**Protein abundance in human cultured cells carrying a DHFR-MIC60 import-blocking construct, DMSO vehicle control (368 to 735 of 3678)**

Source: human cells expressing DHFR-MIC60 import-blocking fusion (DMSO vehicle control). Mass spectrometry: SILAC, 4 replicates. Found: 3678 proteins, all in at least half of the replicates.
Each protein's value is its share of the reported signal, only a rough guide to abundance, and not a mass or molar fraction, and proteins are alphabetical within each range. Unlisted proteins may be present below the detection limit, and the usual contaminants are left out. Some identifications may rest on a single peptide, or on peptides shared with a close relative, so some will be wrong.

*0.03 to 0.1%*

| symbol | name |
| --- | --- |
| ABCD1 | ATP-binding cassette sub-family D member 1 |
| AK2 | Adenylate kinase 2, mitochondrial |
| AK4 | Adenylate kinase 4, mitochondrial |
| ANXA6 | Annexin A6 |
| APMAP | Adipocyte plasma membrane-associated protein |
| ATAD3A | ATPase family AAA domain-containing protein 3A |
| ATL3 | Atlastin-3 |
| ATP1B1 | Sodium/potassium-transporting ATPase subunit beta-1 |
| ATP2B1 | Plasma membrane calcium-transporting ATPase 1 |
| BZW1 | eIF5-mimic protein 2 |
| CACYBP | Calcyclin-binding protein |
| CAD | Multifunctional protein CAD |
| CALD1 | Caldesmon |
| CALM3 | Calmodulin-3 |
| CAPRIN1 | Caprin-1 |
| CD109 | CD109 antigen |
| CD59 | CD59 glycoprotein |
| CD63 | CD63 antigen |
| CKAP5 | Cytoskeleton-associated protein 5 |
| CLCC1 | Chloride channel CLIC-like protein 1 |
| CLPB | Mitochondrial disaggregase |
| CLPTM1 | Putative lipid scramblase CLPTM1 |
| CLPTM1L | Lipid scramblase CLPTM1L |
| CNOT1 | CCR4-NOT transcription complex subunit 1 |
| CNP | 2',3'-cyclic-nucleotide 3'-phosphodiesterase |
| COPB2 | Coatomer subunit beta' |
| COPG1 | Coatomer subunit gamma-1 |
| CORO1C | Coronin-1C |
| CSDE1 | Cold shock domain-containing protein E1 |
| CTSD | Cathepsin D |
| CTTN | Src substrate cortactin |
| CYB5B | Cytochrome b5 type B |
| CYC1 | Cytochrome c1, heme protein, mitochondrial |
| DAG1 | Dystroglycan 1 |
| DDX1 | ATP-dependent RNA helicase DDX1 |
| DDX17 | Probable ATP-dependent RNA helicase DDX17 |
| DHCR24 | Delta(24)-sterol reductase |
| DHX15 | ATP-dependent RNA helicase DHX15 |
| DNAJA1 | DnaJ homolog subfamily A member 1 |
| DNAJC3 | DnaJ homolog subfamily C member 3 |
| DPM1 | Dolichol-phosphate mannosyltransferase subunit 1 |
| ECH1 | Delta(3,5)-Delta(2,4)-dienoyl-CoA isomerase, mitochondrial |
| ECI2 | Enoyl-CoA delta isomerase 2 |
| EEF1B2 | Elongation factor 1-beta |
| EIF2S3 | Eukaryotic translation initiation factor 2 subunit 3 |
| EIF3C | Eukaryotic translation initiation factor 3 subunit C |
| EIF3E | Eukaryotic translation initiation factor 3 subunit E |
| EIF4G2 | Eukaryotic translation initiation factor 4 gamma 2 |
| EIF5B | Eukaryotic translation initiation factor 5B |
| ERO1A | ERO1-like protein alpha |
| ERP44 | Endoplasmic reticulum resident protein 44 |
| ETF1 | Eukaryotic peptide chain release factor subunit 1 |
| FARSA | Phenylalanine--tRNA ligase alpha subunit |
| FARSB | Phenylalanine--tRNA ligase beta subunit |
| FBL | rRNA 2'-O-methyltransferase fibrillarin |
| FSCN1 | Fascin |
| GBA1 | Lysosomal acid glucosylceramidase |
| GFM1 | Elongation factor G, mitochondrial |
| GLG1 | Golgi apparatus protein 1 |
| GOLGA2 | Golgin subfamily A member 2 |
| GOLIM4 | Golgi integral membrane protein 4 |
| GPRC5A | Retinoic acid-induced protein 3 |
| GTF2I | General transcription factor II-I |
| H1-5 | Histone H1.5 |
| HMOX2 | Heme oxygenase 2 |
| HNRNPA3 | Heterogeneous nuclear ribonucleoprotein A3 |
| HSDL2 | Hydroxysteroid dehydrogenase-like protein 2 |
| IARS2 | Isoleucine--tRNA ligase, mitochondrial |
| ICAM1 | Intercellular adhesion molecule 1 |
| IDH3B | Isocitrate dehydrogenase [NAD] subunit beta, mitochondrial |
| IGF2R | Cation-independent mannose-6-phosphate receptor |
| INF2 | Inverted formin-2 |
| IPO7 | Importin-7 |
| JAK1 | Tyrosine-protein kinase JAK1 |
| LETM1 | Mitochondrial proton/calcium exchanger protein |
| LGALS1 | Galectin-1 |
| LGALS3 | Galectin-3 |
| LMNB1 | Lamin-B1 |
| LMO7 | LIM domain only protein 7 |
| LPCAT1 | Lysophosphatidylcholine acyltransferase 1 |
| MACF1 | Microtubule-actin cross-linking factor 1, isoforms 1/2/3/4/5 |
| MAN2A1 | Alpha-mannosidase 2 |
| MARCKS | Myristoylated alanine-rich C-kinase substrate |
| MRPS27 | Small ribosomal subunit protein mS27 |
| MTHFD1L | Monofunctional C1-tetrahydrofolate synthase, mitochondrial |
| NDUFAF4 | NADH dehydrogenase [ubiquinone] 1 alpha subcomplex assembly factor 4 |
| NDUFS1 | NADH-ubiquinone oxidoreductase 75 kDa subunit, mitochondrial |
| NOLC1 | Nucleolar and coiled-body phosphoprotein 1 |
| NSDHL | Sterol-4-alpha-carboxylate 3-dehydrogenase, decarboxylating |
| NUCB1 | Nucleobindin-1 |
| OGDH | 2-oxoglutarate dehydrogenase complex component E1 |
| OPA1 | Dynamin-like GTPase OPA1, mitochondrial |
| P3H1 | Prolyl 3-hydroxylase 1 |
| P4HA1 | Prolyl 4-hydroxylase subunit alpha-1 |
| PABPC1 | Polyadenylate-binding protein 1 |
| PABPC4 | Polyadenylate-binding protein 4 |
| PC | Pyruvate carboxylase, mitochondrial |
| PCBP1 | Poly(rC)-binding protein 1 |
| PCBP2 | Poly(rC)-binding protein 2 |
| PCYOX1 | Prenylcysteine oxidase 1 |
| PDHA1 | Pyruvate dehydrogenase E1 component subunit alpha, somatic form, mitochondrial |
| PGRMC1 | Membrane-associated progesterone receptor component 1 |
| PICALM | Phosphatidylinositol-binding clathrin assembly protein |
| PKN2 | Serine/threonine-protein kinase N2 |
| PLS3 | Plastin-3 |
| PMPCA | Mitochondrial-processing peptidase subunit alpha |
| PODXL | Podocalyxin |
| POTEI | POTE ankyrin domain family member I |
| PPP2R1A | Serine/threonine-protein phosphatase 2A 65 kDa regulatory subunit A alpha isoform |
| PRPF8 | Pre-mRNA-processing-splicing factor 8 |
| PSAP | Prosaposin |
| PTPN1 | Tyrosine-protein phosphatase non-receptor type 1 |
| PTPRF | Receptor-type tyrosine-protein phosphatase F |
| RAB14 | Ras-related protein Rab-14 |
| RAB1A | Ras-related protein Rab-1A |
| RAB5C | Ras-related protein Rab-5C |
| RAB6A | Ras-related protein Rab-6A |
| RAC1 | Ras-related C3 botulinum toxin substrate 1 |
| RANGAP1 | Ran GTPase-activating protein 1 |
| REEP5 | Receptor expression-enhancing protein 5 |
| RPL26 | Large ribosomal subunit protein uL24 |
| RPL34 | Large ribosomal subunit protein eL34 |
| RPL36 | Large ribosomal subunit protein eL36 |
| RPL36A | Large ribosomal subunit protein eL42 |
| RPL9 | Large ribosomal subunit protein uL6 |
| RPS19 | Small ribosomal subunit protein eS19 |
| RPS20 | Small ribosomal subunit protein uS10 |
| RPS25 | Small ribosomal subunit protein eS25 |
| SAMM50 | Sorting and assembly machinery component 50 homolog |
| SCARB1 | Scavenger receptor class B member 1 |
| SCD | Stearoyl-CoA desaturase |
| SEC31A | Protein transport protein Sec31A |
| SF3B1 | Splicing factor 3B subunit 1 |
| SF3B2 | Splicing factor 3B subunit 2 |
| SLC25A11 | Mitochondrial 2-oxoglutarate/malate carrier protein |
| SLC2A1 | Solute carrier family 2, facilitated glucose transporter member 1 |
| SLC30A1 | Proton-coupled zinc antiporter SLC30A1 |
| SLC38A1 | Sodium-coupled neutral amino acid symporter 1 |
| SOAT1 | Sterol O-acyltransferase 1 |
| SPCS2 | Signal peptidase complex subunit 2 |
| SRP68 | Signal recognition particle subunit SRP68 |
| SRSF1 | Serine/arginine-rich splicing factor 1 |
| SSBP1 | Single-stranded DNA-binding protein, mitochondrial |
| STOML2 | Stomatin-like protein 2, mitochondrial |
| STT3B | Dolichyl-diphosphooligosaccharide--protein glycosyltransferase subunit STT3B |
| TBL2 | Transducin beta-like protein 2 |
| TBRG4 | FAST kinase domain-containing protein 4 |
| TIMM50 | Mitochondrial import inner membrane translocase subunit TIM50 |
| TM4SF1 | Transmembrane 4 L6 family member 1 |
| TMCO1 | Calcium load-activated calcium channel |
| TMED10 | Transmembrane emp24 domain-containing protein 10 |
| TMED2 | Transmembrane emp24 domain-containing protein 2 |
| TMED5 | Transmembrane emp24 domain-containing protein 5 |
| TMEM109 | Voltage-gated monoatomic cation channel TMEM109 |
| TMEM43 | Transmembrane protein 43 |
| TNPO1 | Transportin-1 |
| TOMM22 | Mitochondrial import receptor subunit TOM22 homolog |
| TOR1AIP2 | Torsin-1A-interacting protein 2 |
| TPT1 | Translationally-controlled tumor protein |
| UFL1 | E3 UFM1-protein ligase 1 |
| UQCRFS1 | Cytochrome b-c1 complex subunit Rieske, mitochondrial |
| VPS26A | Vacuolar protein sorting-associated protein 26A |
| YWHAZ | 14-3-3 protein zeta/delta |
| ZMPSTE24 | CAAX prenyl protease 1 homolog |

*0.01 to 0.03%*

| gene | protein name |
| --- | --- |
| ABCF1 | ATP-binding cassette sub-family F member 1 |
| ABCG2 | Broad substrate specificity ATP-binding cassette transporter ABCG2 |
| ACAA2 | 3-ketoacyl-CoA thiolase, mitochondrial |
| ACAD9 | Complex I assembly factor ACAD9, mitochondrial |
| ACLY | ATP-citrate synthase |
| ACOT9 | Acyl-coenzyme A thioesterase 9, mitochondrial |
| ACTR2 | Actin-related protein 2 |
| ACTR3 | Actin-related protein 3 |
| AHNAK2 | Protein AHNAK2 |
| AIMP1 | Aminoacyl tRNA synthase complex-interacting multifunctional protein 1 |
| ANP32B | Acidic leucine-rich nuclear phosphoprotein 32 family member B |
| AP1G1 | AP-1 complex subunit gamma-1 |
| AP1M1 | AP-1 complex subunit mu-1 |
| ARCN1 | Coatomer subunit delta |
| ARF3 | ADP-ribosylation factor 3 |
| ARL6IP5 | PRA1 family protein 3 |
| ATL2 | Atlastin-2 |
| ATP5F1D | ATP synthase F(1) complex subunit delta, mitochondrial |
| ATP5PD | ATP synthase peripheral stalk subunit d, mitochondrial |
| ATP6AP1 | V-type proton ATPase subunit S1 |
| ATP6AP2 | Renin receptor |
| ATP6V0A1 | V-type proton ATPase 116 kDa subunit a 1 |
| ATP6V0D1 | V-type proton ATPase subunit d 1 |
| ATP6V1A | V-type proton ATPase catalytic subunit A |
| CAP1 | Adenylyl cyclase-associated protein 1 |
| CAV1 | Caveolin-1 |
| CAVIN1 | Caveolae-associated protein 1 |
| CCDC51 | Mitochondrial potassium channel |
| CD9 | CD9 antigen |
| CDK1 | Cyclin-dependent kinase 1 |
| CERS2 | Ceramide synthase 2 |
| CFL1 | Cofilin-1 |
| CLINT1 | Clathrin interactor 1 |
| CLPX | ATP-dependent clpX-like chaperone, mitochondrial |
| CNN2 | Calponin-2 |
| CPD | Carboxypeptidase D |
| CRTAP | Cartilage-associated protein |
| CSRP1 | Cysteine and glycine-rich protein 1 |
| CTSZ | Cathepsin Z |
| CYB5R1 | NADH-cytochrome b5 reductase 1 |
| CYCS | Cytochrome c |
| DAP3 | Small ribosomal subunit protein mS29 |
| DBT | Lipoamide acyltransferase component of branched-chain alpha-keto acid dehydrogenase complex, mitochondrial |
| DDX6 | Probable ATP-dependent RNA helicase DDX6 |
| DHCR7 | 7-dehydrocholesterol reductase |
| DIAPH1 | Protein diaphanous homolog 1 |
| DLAT | Dihydrolipoyllysine-residue acetyltransferase component of pyruvate dehydrogenase complex, mitochondrial |
| DLST | Dihydrolipoyllysine-residue succinyltransferase component of 2-oxoglutarate dehydrogenase complex, mitochondrial |
| DNAJA3 | DnaJ homolog subfamily A member 3, mitochondrial |
| DNAJC13 | DnaJ homolog subfamily C member 13 |
| DNM1L | Dynamin-1-like protein |
| DNM2 | Dynamin-2 |
| DOCK7 | Dedicator of cytokinesis protein 7 |
| ECHS1 | Enoyl-CoA hydratase, mitochondrial |
| ECI1 | Enoyl-CoA delta isomerase 1, mitochondrial |
| ECPAS | Proteasome adapter and scaffold protein ECM29 |
| EGFR | Epidermal growth factor receptor |
| EIF2S1 | Eukaryotic translation initiation factor 2 subunit 1 |
| EIF3B | Eukaryotic translation initiation factor 3 subunit B |
| EIF3F | Eukaryotic translation initiation factor 3 subunit F |
| EIF3I | Eukaryotic translation initiation factor 3 subunit I |
| EIF3L | Eukaryotic translation initiation factor 3 subunit L |
| ELAVL1 | ELAV-like protein 1 |
| ERGIC1 | Endoplasmic reticulum-Golgi intermediate compartment protein 1 |
| ERLIN2 | Erlin-2 |
| ERMP1 | Endoplasmic reticulum metallopeptidase 1 |
| ETFA | Electron transfer flavoprotein subunit alpha, mitochondrial |
| ETFB | Electron transfer flavoprotein subunit beta |
| FAF2 | FAS-associated factor 2 |
| FEN1 | Flap endonuclease 1 |
| FKBP8 | Peptidyl-prolyl cis-trans isomerase FKBP8 |
| FUBP1 | Far upstream element-binding protein 1 |
| FUS | RNA-binding protein FUS |
| GBF1 | Golgi-specific brefeldin A-resistance guanine nucleotide exchange factor 1 |
| GCN1 | Stalled ribosome sensor GCN1 |
| GNB4 | Guanine nucleotide-binding protein subunit beta-4 |
| GNPAT | Dihydroxyacetone phosphate acyltransferase |
| GOLM1 | Golgi membrane protein 1 |
| GPC1 | Glypican-1 |
| GPI | Glucose-6-phosphate isomerase |
| GRSF1 | G-rich sequence factor 1 |
| GTPBP4 | GTP-binding protein 4 |
| HACL1 | 2-hydroxyacyl-CoA lyase 1 |
| HADH | Hydroxyacyl-coenzyme A dehydrogenase, mitochondrial |
| HCCS | Holocytochrome c-type synthase |
| HM13 | Signal peptide peptidase |
| HNRNPD | Heterogeneous nuclear ribonucleoprotein D0 |
| HSD17B11 | Estradiol 17-beta-dehydrogenase 11 |
| HUWE1 | E3 ubiquitin-protein ligase HUWE1 |
| IGF2BP1 | Insulin-like growth factor 2 mRNA-binding protein 1 |
| IKBIP | Inhibitor of nuclear factor kappa-B kinase-interacting protein |
| ILVBL | 2-hydroxyacyl-CoA lyase 2 |
| ITPR3 | Inositol 1,4,5-trisphosphate-gated calcium channel ITPR3 |
| KHDRBS1 | KH domain-containing, RNA-binding, signal transduction-associated protein 1 |
| KPNA2 | Importin subunit alpha-1 |
| LAMB1 | Laminin subunit beta-1 |
| LAMC1 | Laminin subunit gamma-1 |
| LAMP2 | Lysosome-associated membrane glycoprotein 2 |
| LBR | Delta(14)-sterol reductase LBR |
| LGALS3BP | Galectin-3-binding protein |
| LMAN2 | Vesicular integral-membrane protein VIP36 |
| LSS | Lanosterol synthase |
| MACROH2A1 | Core histone macro-H2A.1 |
| MAGT1 | Dolichyl-diphosphooligosaccharide--protein glycosyltransferase subunit MAGT1 |
| MCM3 | DNA replication licensing factor MCM3 |
| MGST1 | Microsomal glutathione S-transferase 1 |
| MKI67 | Proliferation marker protein Ki-67 |
| MLEC | Malectin |
| MPDU1 | Mannose-P-dolichol utilization defect 1 protein |
| MRPL12 | Large ribosomal subunit protein bL12m |
| MRPS22 | Small ribosomal subunit protein mS22 |
| MTCH1 | Mitochondrial carrier homolog 1 |
| MTHFD1 | C-1-tetrahydrofolate synthase, cytoplasmic |
| MYDGF | Myeloid-derived growth factor |
| MYL12B | Myosin regulatory light chain 12B |
| NCSTN | Nicastrin |
| NDUFA9 | NADH dehydrogenase [ubiquinone] 1 alpha subcomplex subunit 9, mitochondrial |
| NDUFB10 | NADH dehydrogenase [ubiquinone] 1 beta subcomplex subunit 10 |
| NDUFS2 | NADH dehydrogenase [ubiquinone] iron-sulfur protein 2, mitochondrial |
| NHERF1 | Na(+)/H(+) exchange regulatory cofactor NHE-RF1 |
| NPC1 | NPC intracellular cholesterol transporter 1 |
| NSUN2 | RNA cytosine C(5)-methyltransferase NSUN2 |
| NUP205 | Nuclear pore complex protein Nup205 |
| NUP210 | Nuclear pore membrane glycoprotein 210 |
| NUP93 | Nuclear pore complex protein Nup93 |
| OAT | Ornithine aminotransferase, mitochondrial |
| OCIAD1 | OCIA domain-containing protein 1 |
| OSBP | Oxysterol-binding protein 1 |
| P3H2 | Prolyl 3-hydroxylase 2 |
| PMPCB | Mitochondrial-processing peptidase subunit beta |
| PNPLA6 | Patatin-like phospholipase domain-containing protein 6 |
| PON2 | Serum paraoxonase/arylesterase 2 |
| PPP1R12A | Protein phosphatase 1 regulatory subunit 12A |
| PRDX2 | Peroxiredoxin-2 |
| PTCD3 | Small ribosomal subunit protein mS39 |
| PYCR1 | Pyrroline-5-carboxylate reductase 1, mitochondrial |
| QSOX2 | Sulfhydryl oxidase 2 |
| RAB18 | Ras-related protein Rab-18 |
| RAB2A | Ras-related protein Rab-2A |
| RAB35 | Ras-related protein Rab-35 |
| RAB9A | Ras-related protein Rab-9A |
| RANBP2 | E3 SUMO-protein ligase RanBP2 |
| RBM14 | RNA-binding protein 14 |
| RBM39 | RNA-binding protein 39 |
| RCN3 | Reticulocalbin-3 |
| RDH14 | Retinol dehydrogenase 14 |
| RDX | Radixin |
| RETSAT | All-trans-retinol 13,14-reductase |
| ROCK2 | Rho-associated protein kinase 2 |
| RPL10 | Large ribosomal subunit protein uL16 |
| RPL30 | Large ribosomal subunit protein eL30 |
| RPS24 | Small ribosomal subunit protein eS24 |
| RTCB | RNA-splicing ligase RtcB homolog |
| SCAMP3 | Secretory carrier-associated membrane protein 3 |
| SCFD1 | Sec1 family domain-containing protein 1 |
| SCP2 | Sterol carrier protein 2 |
| SDF2L1 | Stromal cell-derived factor 2-like protein 1 |
| SDHB | Succinate dehydrogenase [ubiquinone] iron-sulfur subunit, mitochondrial |
| SEC11A | Signal peptidase complex catalytic subunit SEC11A |
| SEC24C | Protein transport protein Sec24C |
| SEC61B | Protein transport protein Sec61 subunit beta |
| SET | Protein SET |
| SF3B3 | Splicing factor 3B subunit 3 |
| SIGMAR1 | Sigma non-opioid intracellular receptor 1 |
| SLC1A3 | Excitatory amino acid transporter 1 |
| SLC25A17 | Peroxisomal membrane protein PMP34 |
| SLC29A1 | Equilibrative nucleoside transporter 1 |
| SLC2A3 | Solute carrier family 2, facilitated glucose transporter member 3 |
| SMC1A | Structural maintenance of chromosomes protein 1A |
| SMC2 | Structural maintenance of chromosomes protein 2 |
| SMC4 | Structural maintenance of chromosomes protein 4 |
| SNRPB2 | U2 small nuclear ribonucleoprotein B'' |
| SNX27 | Sorting nexin-27 |
| SPTBN2 | Spectrin beta chain, non-erythrocytic 2 |
| SPTLC1 | Serine palmitoyltransferase 1 |
| SSR3 | Translocon-associated protein subunit gamma |
| STIM1 | Stromal interaction molecule 1 |
| STRAP | Serine-threonine kinase receptor-associated protein |
| SURF4 | Surfeit locus protein 4 |
| TFAM | Transcription factor A, mitochondrial |
| TM9SF3 | Transmembrane 9 superfamily member 3 |
| TM9SF4 | Transmembrane 9 superfamily member 4 |
| TMEM97 | Sigma intracellular receptor 2 |
| TMPO | Lamina-associated polypeptide 2, isoforms beta/gamma |
| TNS1 | Tensin-1 |
| TOP2A | DNA topoisomerase 2-alpha |
| TPR | Nucleoprotein TPR |
| TRAM1 | Translocating chain-associated membrane protein 1 |
| TRIM28 | Transcription intermediary factor 1-beta |
| TRIP13 | Pachytene checkpoint protein 2 homolog |
| TSFM | Elongation factor Ts, mitochondrial |
| UBAP2L | Ubiquitin-associated protein 2-like |
| UFD1 | Ubiquitin recognition factor in ER-associated degradation protein 1 |
| UPF1 | Regulator of nonsense transcripts 1 |
| UQCRQ | Cytochrome b-c1 complex subunit 8 |
| USO1 | General vesicular transport factor p115 |
| UTRN | Utrophin |
| VAMP7 | Vesicle-associated membrane protein 7 |
| VAPB | Vesicle-associated membrane protein-associated protein B/C |
| VARS1 | Valine--tRNA ligase |
| WLS | Protein wntless homolog |
| YBX1 | Y-box-binding protein 1 |
| YME1L1 | ATP-dependent zinc metalloprotease YME1L1 |
| ZC3HAV1 | Zinc finger CCCH-type antiviral protein 1 |